# MSC6 Meiotic sister-chromatid recombination protein 6, mitochondrial, Saccharomyces cerevisiae

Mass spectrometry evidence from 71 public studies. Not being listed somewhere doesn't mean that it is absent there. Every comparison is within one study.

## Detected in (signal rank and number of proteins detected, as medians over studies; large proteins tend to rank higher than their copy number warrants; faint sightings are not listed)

- cultured cells; rank 1400 of 3500 (58 studies, middle half 1100 to 1800)
- colonies; rank 1200 of 2500 (1 study)
- meiotic cells; rank 1300 of 2600 (1 study)

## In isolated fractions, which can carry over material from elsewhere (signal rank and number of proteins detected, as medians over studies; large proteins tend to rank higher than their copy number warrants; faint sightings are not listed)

- cultured cells, mitochondria; rank 340 of 2600 (7 studies, 70 to 610)
- cultured cells, vacuolar membrane; rank 410 of 2600 (1 study)
- cultured cells, vacuoles; rank 480 of 2100 (1 study)
- cultured cells, 3,000 g pellet; rank 700 of 3900 (1 study)
- cultured cells, 1,000 g pellet; rank 830 of 3900 (1 study)

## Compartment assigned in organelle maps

- mitochondrion; yeast cells

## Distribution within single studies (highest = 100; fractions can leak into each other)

- fractions of cultured cells: 3,000 g pellet 100, 1,000 g pellet 67, 6,000 g pellet 20, 24,000 g pellet 1

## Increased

- Saccharomyces cerevisiae cells | ethanol vs glucose as carbon source, wild type | 2.2× (n=4)

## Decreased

- soluble fraction of Saccharomyces cerevisiae cultures | 42 °C for 30 min then recovery at 25 °C vs 25 °C | 2.1× (n=3)
- soluble fraction of Saccharomyces cerevisiae cultures | 46 °C for 10 min vs 25 °C | 3.2× (n=3)
- soluble fraction of Saccharomyces cerevisiae cultures | 46 °C for 30 min vs 25 °C | quantified only in 25 °C (n=3)
- Saccharomyces cerevisiae chemostat cultures at dilution rate 0.2 per hour | nitrogen limitation (C/N 30) vs carbon limitation | 1.6× (n=2)
- Saccharomyces cerevisiae chemostat cultures at dilution rate 0.2 per hour | nitrogen limitation (C/N 50) vs carbon limitation | 2.4× (n=2)
- Saccharomyces cerevisiae chemostat cultures at dilution rate 0.2 per hour | nitrogen limitation (C/N 115) vs carbon limitation | 3.4× (n=2)
- Saccharomyces cerevisiae cells grown in synthetic complete glucose medium | ups1Δ vs wild type | 1.6× (n=4)

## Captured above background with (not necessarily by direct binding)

- pull-downs with DNA baits from soluble protein extracts of wild-type Saccharomyces cerevisiae cells | telomeric DNA bait vs control DNA bait pull-down | 36× (n=4)
- pull-downs with DNA baits from soluble protein extracts of telomerase-negative (tlc1) Saccharomyces cerevisiae cells at senescence | telomeric DNA bait vs control DNA bait pull-down | 390× (n=4)
- cobalt-affinity pull-downs from UV-irradiated Saccharomyces cerevisiae W303 cells | His-Hsc82 pull-down vs untagged strain pull-down | quantified only in His-Hsc82 WT (n=3)
- cobalt-affinity pull-downs from UV-irradiated Saccharomyces cerevisiae W303 cells | His-Hsp90-Bpa pull-down vs untagged strain pull-down | quantified only in Hsp90-Bpa (n=3)

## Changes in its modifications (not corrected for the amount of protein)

- S183 and/or S184 phosphorylation (Q08818): Saccharomyces cerevisiae cells grown in SD medium | 8 days of starvation vs exponential growth, both untreated | 5.7× higher (n=3)